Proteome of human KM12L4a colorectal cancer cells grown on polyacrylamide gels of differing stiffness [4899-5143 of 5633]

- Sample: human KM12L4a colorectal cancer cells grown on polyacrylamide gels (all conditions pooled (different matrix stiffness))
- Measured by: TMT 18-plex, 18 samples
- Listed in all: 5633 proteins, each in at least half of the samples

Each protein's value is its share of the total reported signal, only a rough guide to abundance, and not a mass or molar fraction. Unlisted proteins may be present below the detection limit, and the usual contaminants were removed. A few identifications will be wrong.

4899. PPP1R37, Protein phosphatase 1 regulatory subunit 37 [O75864]: 7.4 ppm
4900. OTULINL, Inactive ubiquitin thioesterase OTULINL [Q9NUU6]: 7.4 ppm
4901. ENPP4, Bis(5'-adenosyl)-triphosphatase ENPP4 [Q9Y6X5]: 7.4 ppm
4902. RIOK2, Serine/threonine-protein kinase RIO2 [Q9BVS4]: 7.4 ppm
4903. KCMF1, E3 ubiquitin-protein ligase KCMF1 [Q9P0J7]: 7.3 ppm
4904. PROCR, Endothelial protein C receptor [Q9UNN8]: 7.3 ppm
4905. SENP5, Sentrin-specific protease 5 [Q96HI0]: 7.3 ppm
4906. RDH14, Retinol dehydrogenase 14 [Q9HBH5]: 7.3 ppm
4907. MEST, Mesoderm-specific transcript homolog protein [Q5EB52]: 7.3 ppm
4908. TMCO3, Transmembrane and coiled-coil domain-containing protein 3 [Q6UWJ1]: 7.3 ppm
4909. XXYLT1, Xyloside xylosyltransferase 1 [Q8NBI6]: 7.3 ppm
4910. CYFIP2, Cytoplasmic FMR1-interacting protein 2 [Q96F07]: 7.3 ppm
4911. ATG5, Autophagy protein 5 [Q9H1Y0]: 7.3 ppm
4912. UBN1, Ubinuclein-1 [Q9NPG3]: 7.2 ppm
4913. HMOX1, Heme oxygenase 1 [P09601]: 7.2 ppm
4914. CRBN, Protein cereblon [Q96SW2]: 7.2 ppm
4915. C1orf174, UPF0688 protein C1orf174 [Q8IYL3]: 7.2 ppm
4916. EVI5, Ecotropic viral integration site 5 protein homolog [O60447]: 7.2 ppm
4917. WAC, WW domain-containing adapter protein with coiled-coil [Q9BTA9]: 7.2 ppm
4918. TOP3B, DNA topoisomerase 3-beta-1 [O95985]: 7.2 ppm
4919. RIDA, 2-iminobutanoate/2-iminopropanoate deaminase [P52758]: 7.2 ppm
4920. CASP2, Caspase-2 [P42575]: 7.1 ppm
4921. ZNF525, Zinc finger protein 525 [Q8N782]: 7.1 ppm
4922. DGKZ, Diacylglycerol kinase zeta [Q13574]: 7.1 ppm
4923. MRPL35, Large ribosomal subunit protein bL35m [Q9NZE8]: 7.1 ppm
4924. DERL2, Derlin-2 [Q9GZP9]: 7.1 ppm
4925. KIF20B, Kinesin-like protein KIF20B [Q96Q89]: 7.1 ppm
4926. CENPC, Centromere protein C [Q03188]: 7.1 ppm
4927. ARHGAP4, Rho GTPase-activating protein 4 [P98171]: 7 ppm
4928. CDK7, Cyclin-dependent kinase 7 [P50613]: 7 ppm
4929. TOM1L1, TOM1-like protein 1 [O75674]: 7 ppm
4930. PRCP, Lysosomal Pro-X carboxypeptidase [P42785]: 7 ppm
4931. GAS2L3, GAS2-like protein 3 [Q86XJ1]: 7 ppm
4932. ABHD16A, Phosphatidylserine lipase ABHD16A [O95870]: 7 ppm
4933. OSTF1, Osteoclast-stimulating factor 1 [Q92882]: 7 ppm
4934. PHLPP1, PH domain leucine-rich repeat-containing protein phosphatase 1 [O60346]: 7 ppm
4935. PRDM10, PR domain zinc finger protein 10 [Q9NQV6]: 7 ppm
4936. PLCH1, 1-phosphatidylinositol 4,5-bisphosphate phosphodiesterase eta-1 [Q4KWH8]: 6.9 ppm
4937. PCMT1, Protein-L-isoaspartate(D-aspartate) O-methyltransferase [P22061]: 6.9 ppm
4938. SSR1, Translocon-associated protein subunit alpha [P43307]: 6.9 ppm
4939. PRELID3B, PRELI domain containing protein 3B [Q9Y3B1]: 6.9 ppm
4940. SRA1, Steroid receptor RNA activator 1 [Q9HD15]: 6.9 ppm
4941. CEP290, Centrosomal protein of 290 kDa [O15078]: 6.9 ppm
4942. PARP12, Protein mono-ADP-ribosyltransferase PARP12 [Q9H0J9]: 6.9 ppm
4943. MBD4, Methyl-CpG-binding domain protein 4 [O95243]: 6.9 ppm
4944. ATP2C1, Calcium-transporting ATPase type 2C member 1 [P98194]: 6.9 ppm
4945. PHF20L1, PHD finger protein 20-like protein 1 [A8MW92]: 6.9 ppm
4946. KAT7, Histone acetyltransferase KAT7 [O95251]: 6.9 ppm
4947. SMG5, Nonsense-mediated mRNA decay factor SMG5 [Q9UPR3]: 6.9 ppm
4948. VAMP5, Vesicle-associated membrane protein 5 [O95183]: 6.9 ppm
4949. ICAM1, Intercellular adhesion molecule 1 [P05362]: 6.9 ppm
4950. CCDC43, Coiled-coil domain-containing protein 43 [Q96MW1]: 6.9 ppm
4951. LMF2, Lipase maturation factor 2 [Q9BU23]: 6.9 ppm
4952. LCMT2, tRNA wybutosine-synthesizing protein 4 [O60294]: 6.8 ppm
4953. WDR13, WD repeat-containing protein 13 [Q9H1Z4]: 6.8 ppm
4954. FER, Tyrosine-protein kinase Fer [P16591]: 6.8 ppm
4955. RAI1, Retinoic acid-induced protein 1 [Q7Z5J4]: 6.8 ppm
4956. ISCU, Iron-sulfur cluster assembly enzyme ISCU [Q9H1K1]: 6.8 ppm
4957. FOSL2, Fos-related antigen 2 [P15408]: 6.8 ppm
4958. PTAR1, Protein prenyltransferase alpha subunit repeat-containing protein 1 [Q7Z6K3]: 6.8 ppm
4959. TRPM4, Transient receptor potential cation channel subfamily M member 4 [Q8TD43]: 6.8 ppm
4960. TFAP4, Transcription factor AP-4 [Q01664]: 6.8 ppm
4961. CDCA7L, Cell division cycle-associated 7-like protein [Q96GN5]: 6.7 ppm
4962. LRRC41, Leucine-rich repeat-containing protein 41 [Q15345]: 6.7 ppm
4963. FAM20B, Glycosaminoglycan xylosylkinase [O75063]: 6.7 ppm
4964. ANKS4B, Ankyrin repeat and SAM domain-containing protein 4B [Q8N8V4]: 6.7 ppm
4965. SHROOM1, Protein Shroom1 [Q2M3G4]: 6.7 ppm
4966. ERCC4, DNA repair endonuclease XPF [Q92889]: 6.7 ppm
4967. ACVR1B, Activin receptor type-1B [P36896]: 6.7 ppm
4968. PPIE, Peptidyl-prolyl cis-trans isomerase E [Q9UNP9]: 6.7 ppm
4969. HMG20B, SWI/SNF-related matrix-associated actin-dependent regulator of chromatin subfamily E member 1-related [Q9P0W2]: 6.7 ppm
4970. RBMS1/RBMS2/RBMS3, RNA-binding motif, single-stranded-interacting protein 1 [P29558]: 6.7 ppm
4971. FAM241A, Uncharacterized protein FAM241A [Q8N8J7]: 6.7 ppm
4972. CENPU, Centromere protein U [Q71F23]: 6.7 ppm
4973. DCAF8, DDB1- and CUL4-associated factor 8 [Q5TAQ9]: 6.7 ppm
4974. RHBDF2, Inactive rhomboid protein 2 [Q6PJF5]: 6.7 ppm
4975. HPS3, BLOC-2 complex member HPS3 [Q969F9]: 6.6 ppm
4976. IFT122, Intraflagellar transport protein 122 homolog [Q9HBG6]: 6.6 ppm
4977. TMEM259, Membralin [Q4ZIN3]: 6.6 ppm
4978. HAUS8, HAUS augmin-like complex subunit 8 [Q9BT25]: 6.6 ppm
4979. LMBRD2, G-protein coupled receptor-associated protein LMBRD2 [Q68DH5]: 6.6 ppm
4980. PDE5A, cGMP-specific 3',5'-cyclic phosphodiesterase [O76074]: 6.6 ppm
4981. KCTD3, BTB/POZ domain-containing protein KCTD3 [Q9Y597]: 6.6 ppm
4982. UQCRH/UQCRHL, Cytochrome b-c1 complex subunit 6, mitochondrial [P07919]: 6.6 ppm
4983. TRA2A, Transformer-2 protein homolog alpha [Q13595]: 6.6 ppm
4984. UBE2J1, Ubiquitin-conjugating enzyme E2 J1 [Q9Y385]: 6.6 ppm
4985. NFATC2IP, NFATC2-interacting protein [Q8NCF5]: 6.6 ppm
4986. CALCOCO2, Calcium-binding and coiled-coil domain-containing protein 2 [Q13137]: 6.6 ppm
4987. SLC30A9, Proton-coupled zinc antiporter SLC30A9, mitochondrial [Q6PML9]: 6.5 ppm
4988. HAUS4, HAUS augmin-like complex subunit 4 [Q9H6D7]: 6.5 ppm
4989. ITM2B, Integral membrane protein 2B [Q9Y287]: 6.5 ppm
4990. ALG12, Dol-P-Man:Man(7)GlcNAc(2)-PP-Dol alpha-1,6-mannosyltransferase [Q9BV10]: 6.5 ppm
4991. PARD3, Partitioning defective 3 homolog [Q8TEW0]: 6.5 ppm
4992. GSK3A, Glycogen synthase kinase-3 alpha [P49840]: 6.5 ppm
4993. ZNG1A/ZNG1B/ZNG1E/…, Zinc-regulated GTPase metalloprotein activator 1A [Q9BRT8]: 6.5 ppm
4994. CHD1, Chromodomain-helicase-DNA-binding protein 1 [O14646]: 6.4 ppm
4995. MACO1, Macoilin [Q8N5G2]: 6.4 ppm
4996. PI4KA, Phosphatidylinositol 4-kinase alpha [P42356]: 6.4 ppm
4997. CDCA7, Cell division cycle-associated protein 7 [Q9BWT1]: 6.4 ppm
4998. FMN1, Formin-1 [Q68DA7]: 6.4 ppm
4999. RSBN1L, Lysine-specific demethylase RSBN1L [Q6PCB5]: 6.4 ppm
5000. SEZ6L2, Seizure 6-like protein 2 [Q6UXD5]: 6.4 ppm
5001. NFAT5, Nuclear factor of activated T-cells 5 [O94916]: 6.4 ppm
5002. ZNF330, Zinc finger protein 330 [Q9Y3S2]: 6.4 ppm
5003. NCKIPSD, NCK-interacting protein with SH3 domain [Q9NZQ3]: 6.4 ppm
5004. PIP4K2B, Phosphatidylinositol 5-phosphate 4-kinase type-2 beta [P78356]: 6.3 ppm
5005. EEPD1, Endonuclease/exonuclease/phosphatase family domain-containing protein 1 [Q7L9B9]: 6.3 ppm
5006. BCKDK, Branched-chain alpha-ketoacid dehydrogenase kinase [O14874]: 6.3 ppm
5007. DHTKD1, 2-oxoadipate dehydrogenase complex component E1 [Q96HY7]: 6.3 ppm
5008. FRAS1, Extracellular matrix organizing protein FRAS1 [Q86XX4]: 6.3 ppm
5009. PAG1, Phosphoprotein associated with glycosphingolipid-enriched microdomains 1 [Q9NWQ8]: 6.3 ppm
5010. FBXO21, F-box only protein 21 [O94952]: 6.3 ppm
5011. ARHGAP26, Rho GTPase-activating protein 26 [Q9UNA1]: 6.3 ppm
5012. NKIRAS1, NF-kappa-B inhibitor-interacting Ras-like protein 1 [Q9NYS0]: 6.3 ppm
5013. RPS6KB1, Ribosomal protein S6 kinase beta-1 [P23443]: 6.3 ppm
5014. PUSL1, tRNA pseudouridine synthase-like 1 [Q8N0Z8]: 6.3 ppm
5015. LMCD1, LIM and cysteine-rich domains protein 1 [Q9NZU5]: 6.2 ppm
5016. CDYL/CDY1/CDY2A, Chromodomain Y-like protein [Q9Y232]: 6.2 ppm
5017. ITPA, Inosine triphosphate pyrophosphatase [Q9BY32]: 6.2 ppm
5018. GMEB2, Glucocorticoid modulatory element-binding protein 2 [Q9UKD1]: 6.2 ppm
5019. CEP78, Centrosomal protein of 78 kDa [Q5JTW2]: 6.2 ppm
5020. PIK3CB, Phosphatidylinositol 4,5-bisphosphate 3-kinase catalytic subunit beta isoform [P42338]: 6.2 ppm
5021. IRAK4, Interleukin-1 receptor-associated kinase 4 [Q9NWZ3]: 6.2 ppm
5022. NADK, NAD kinase [O95544]: 6.2 ppm
5023. VSNL1, Visinin-like protein 1 [P62760]: 6.2 ppm
5024. ARL6IP1, ADP-ribosylation factor-like protein 6-interacting protein 1 [Q15041]: 6.2 ppm
5025. UBAC2, Ubiquitin-associated domain-containing protein 2 [Q8NBM4]: 6.2 ppm
5026. TRIO, Triple functional domain protein [O75962]: 6.1 ppm
5027. ATP8A1, Phospholipid-transporting ATPase IA [Q9Y2Q0]: 6.1 ppm
5028. KLHL26, Kelch-like protein 26 [Q53HC5]: 6.1 ppm
5029. PDF, Peptide deformylase, mitochondrial [Q9HBH1]: 6.1 ppm
5030. TOMM20, Mitochondrial import receptor subunit TOM20 homolog [Q15388]: 6.1 ppm
5031. SNRNP27, U4/U6.U5 small nuclear ribonucleoprotein 27 kDa protein [Q8WVK2]: 6.1 ppm
5032. ABCB6, ATP-binding cassette sub-family B member 6 [Q9NP58]: 6.1 ppm
5033. KCNAB2, Voltage-gated potassium channel subunit beta-2 [Q13303]: 6.1 ppm
5034. PODXL2, Podocalyxin-like protein 2 [Q9NZ53]: 6 ppm
5035. ST3GAL4, CMP-N-acetylneuraminate-beta-galactosamide-alpha-2,3-sialyltransferase 4 [Q11206]: 6 ppm
5036. HOXC10, Homeobox protein Hox-C10 [Q9NYD6]: 6 ppm
5037. TMEM45B, Transmembrane protein 45B [Q96B21]: 6 ppm
5038. KLF13, Krueppel-like factor 13 [Q9Y2Y9]: 6 ppm
5039. WARS2, Tryptophan--tRNA ligase, mitochondrial [Q9UGM6]: 6 ppm
5040. BARD1, BRCA1-associated RING domain protein 1 [Q99728]: 6 ppm
5041. SMARCD1, SWI/SNF-related matrix-associated actin-dependent regulator of chromatin subfamily D member 1 [Q96GM5]: 6 ppm
5042. SURF1, Surfeit locus protein 1 [Q15526]: 6 ppm
5043. RGS3, Regulator of G-protein signaling 3 [P49796]: 6 ppm
5044. RPP40, Ribonuclease P protein subunit p40 [O75818]: 6 ppm
5045. JAK1, Tyrosine-protein kinase JAK1 [P23458]: 6 ppm
5046. CYB5R4, Cytochrome b5 reductase 4 [Q7L1T6]: 6 ppm
5047. MRPS21, Small ribosomal subunit protein bS21m [P82921]: 5.9 ppm
5048. CAP2, Adenylyl cyclase-associated protein 2 [P40123]: 5.9 ppm
5049. ZNF593, Zinc finger protein 593 [O00488]: 5.9 ppm
5050. C5orf24, UPF0461 protein C5orf24 [Q7Z6I8]: 5.9 ppm
5051. MCTP2, Multiple C2 and transmembrane domain-containing protein 2 [Q6DN12]: 5.9 ppm
5052. TRIM11, E3 ubiquitin-protein ligase TRIM11 [Q96F44]: 5.9 ppm
5053. HTT, Huntingtin [P42858]: 5.9 ppm
5054. WRAP73, WD repeat-containing protein WRAP73 [Q9P2S5]: 5.9 ppm
5055. DUS1L, tRNA-dihydrouridine(16/17) synthase [NAD(P)(+)]-like [Q6P1R4]: 5.9 ppm
5056. PTRH1, Peptidyl-tRNA hydrolase [Q86Y79]: 5.9 ppm
5057. HSPA13, Heat shock 70 kDa protein 13 [P48723]: 5.9 ppm
5058. ANGEL2, Protein angel homolog 2 [Q5VTE6]: 5.9 ppm
5059. MTMR10, Myotubularin-related protein 10 [Q9NXD2]: 5.9 ppm
5060. TNFSF9, Tumor necrosis factor ligand superfamily member 9 [P41273]: 5.8 ppm
5061. DENND4A, C-myc promoter-binding protein [Q7Z401]: 5.8 ppm
5062. ADGRG6, Adhesion G-protein coupled receptor G6 [Q86SQ4]: 5.8 ppm
5063. GEN1, Flap endonuclease GEN homolog 1 [Q17RS7]: 5.8 ppm
5064. RNF170, E3 ubiquitin-protein ligase RNF170 [Q96K19]: 5.8 ppm
5065. RFK, Riboflavin kinase [Q969G6]: 5.8 ppm
5066. ARL13B, ADP-ribosylation factor-like protein 13B [Q3SXY8]: 5.8 ppm
5067. DCAF6, DDB1- and CUL4-associated factor 6 [Q58WW2]: 5.8 ppm
5068. INTS10, Integrator complex subunit 10 [Q9NVR2]: 5.8 ppm
5069. TNFRSF10B, Tumor necrosis factor receptor superfamily member 10B [O14763]: 5.8 ppm
5070. SIRT6, NAD-dependent protein deacylase sirtuin-6 [Q8N6T7]: 5.8 ppm
5071. NAGPA, N-acetylglucosamine-1-phosphodiester alpha-N-acetylglucosaminidase [Q9UK23]: 5.8 ppm
5072. ATP13A2, Polyamine-transporting ATPase 13A2 [Q9NQ11]: 5.7 ppm
5073. PEX1, Peroxisomal ATPase PEX1 [O43933]: 5.7 ppm
5074. FBXO30, F-box only protein 30 [Q8TB52]: 5.7 ppm
5075. RILPL1, RILP-like protein 1 [Q5EBL4]: 5.7 ppm
5076. DIPK2A, Divergent protein kinase domain 2A [Q8NDZ4]: 5.7 ppm
5077. DPH1, 2-(3-amino-3-carboxypropyl)histidine synthase subunit 1 [Q9BZG8]: 5.7 ppm
5078. GNAI1, Guanine nucleotide-binding protein G(i) subunit alpha-1 [P63096]: 5.7 ppm
5079. OCRL, Inositol polyphosphate 5-phosphatase OCRL [Q01968]: 5.7 ppm
5080. RPP25L, Ribonuclease P protein subunit p25-like protein [Q8N5L8]: 5.7 ppm
5081. NGRN, Neugrin [Q9NPE2]: 5.7 ppm
5082. TONSL, Tonsoku-like protein [Q96HA7]: 5.7 ppm
5083. PPM1L, Protein phosphatase 1L [Q5SGD2]: 5.7 ppm
5084. GTF2H3, General transcription factor IIH subunit 3 [Q13889]: 5.7 ppm
5085. MNT, Max-binding protein MNT [Q99583]: 5.7 ppm
5086. TOLLIP, Toll-interacting protein [Q9H0E2]: 5.7 ppm
5087. MTFR2, Mitochondrial fission regulator 2 [Q6P444]: 5.6 ppm
5088. LRCH3, DISP complex protein LRCH3 [Q96II8]: 5.6 ppm
5089. MON1B, Vacuolar fusion protein MON1 homolog B [Q7L1V2]: 5.6 ppm
5090. MICU2, Calcium uptake protein 2, mitochondrial [Q8IYU8]: 5.6 ppm
5091. TGFBR2, TGF-beta receptor type-2 [P37173]: 5.6 ppm
5092. CARD11, Caspase recruitment domain-containing protein 11 [Q9BXL7]: 5.6 ppm
5093. CCDC50, Coiled-coil domain-containing protein 50 [Q8IVM0]: 5.6 ppm
5094. GPN1, GPN-loop GTPase 1 [Q9HCN4]: 5.6 ppm
5095. KANSL3, KAT8 regulatory NSL complex subunit 3 [Q9P2N6]: 5.6 ppm
5096. CENPE, Centromere-associated protein E [Q02224]: 5.6 ppm
5097. PDCD6, Programmed cell death protein 6 [O75340]: 5.5 ppm
5098. VMA12, Vacuolar ATPase assembly protein VMA12 [Q8N511]: 5.5 ppm
5099. TRNAU1AP, tRNA selenocysteine 1-associated protein 1 [Q9NX07]: 5.5 ppm
5100. SAP30, Histone deacetylase complex subunit SAP30 [O75446]: 5.5 ppm
5101. TYW5, tRNA wybutosine-synthesizing protein 5 [A2RUC4]: 5.5 ppm
5102. PPFIBP2, Liprin-beta-2 [Q8ND30]: 5.4 ppm
5103. PFDN5, Prefoldin subunit 5 [Q99471]: 5.4 ppm
5104. TDP2, Tyrosyl-DNA phosphodiesterase 2 [O95551]: 5.4 ppm
5105. GJB3, Gap junction beta-3 protein [O75712]: 5.4 ppm
5106. MAN2B2, Epididymis-specific alpha-mannosidase [Q9Y2E5]: 5.4 ppm
5107. CHPF2, Chondroitin sulfate glucuronyltransferase [Q9P2E5]: 5.4 ppm
5108. MAPKAP1, Target of rapamycin complex 2 subunit MAPKAP1 [Q9BPZ7]: 5.3 ppm
5109. ETV6, Transcription factor ETV6 [P41212]: 5.3 ppm
5110. STX12, Syntaxin-12 [Q86Y82]: 5.3 ppm
5111. CPNE2, Copine-2 [Q96FN4]: 5.3 ppm
5112. DCAF11, DDB1- and CUL4-associated factor 11 [Q8TEB1]: 5.3 ppm
5113. NIN, Ninein [Q8N4C6]: 5.3 ppm
5114. HPS6, BLOC-2 complex member HPS6 [Q86YV9]: 5.3 ppm
5115. MKNK1, MAP kinase-interacting serine/threonine-protein kinase 1 [Q9BUB5]: 5.3 ppm
5116. GRPEL2, GrpE protein homolog 2, mitochondrial [Q8TAA5]: 5.3 ppm
5117. ZCCHC9, Zinc finger CCHC domain-containing protein 9 [Q8N567]: 5.3 ppm
5118. NDUFA5, NADH dehydrogenase [ubiquinone] 1 alpha subcomplex subunit 5 [Q16718]: 5.2 ppm
5119. ANKRD52, Serine/threonine-protein phosphatase 6 regulatory ankyrin repeat subunit C [Q8NB46]: 5.2 ppm
5120. BLM, RecQ-like DNA helicase BLM [P54132]: 5.2 ppm
5121. ANAPC4, Anaphase-promoting complex subunit 4 [Q9UJX5]: 5.2 ppm
5122. SLC12A6, Solute carrier family 12 member 6 [Q9UHW9]: 5.2 ppm
5123. TBC1D8, TBC1 domain family member 8 [O95759]: 5.2 ppm
5124. SLC27A1, Long-chain fatty acid transport protein 1 [Q6PCB7]: 5.2 ppm
5125. PXK, PX domain-containing protein kinase-like protein [Q7Z7A4]: 5.1 ppm
5126. PLEKHO2, Pleckstrin homology domain-containing family O member 2 [Q8TD55]: 5.1 ppm
5127. KATNB1, Katanin p80 WD40 repeat-containing subunit B1 [Q9BVA0]: 5.1 ppm
5128. PRMT9, Protein arginine N-methyltransferase 9 [Q6P2P2]: 5.1 ppm
5129. PI4KB, Phosphatidylinositol 4-kinase beta [Q9UBF8]: 5.1 ppm
5130. CLUAP1, Clusterin-associated protein 1 [Q96AJ1]: 5.1 ppm
5131. DCUN1D3, DCN1-like protein 3 [Q8IWE4]: 5.1 ppm
5132. LRP8, Low-density lipoprotein receptor-related protein 8 [Q14114]: 5 ppm
5133. TM7SF3, Transmembrane 7 superfamily member 3 [Q9NS93]: 5 ppm
5134. FECH, Ferrochelatase, mitochondrial [P22830]: 5 ppm
5135. KANK2, KN motif and ankyrin repeat domain-containing protein 2 [Q63ZY3]: 5 ppm
5136. ZNF8, Zinc finger protein 8 [P17098]: 5 ppm
5137. LOC122539214, Uncharacterized protein [A0A7P0TAN4]: 5 ppm
5138. POLR2D, DNA-directed RNA polymerase II subunit RPB4 [O15514]: 5 ppm
5139. CEP41, Centrosomal protein of 41 kDa [Q9BYV8]: 5 ppm
5140. SLC30A7, Zinc transporter 7 [Q8NEW0]: 5 ppm
5141. YIF1A, Protein YIF1A [O95070]: 5 ppm
5142. TMEM135, Transmembrane protein 135 [Q86UB9]: 5 ppm
5143. TOX4, TOX high mobility group box family member 4 [O94842]: 5 ppm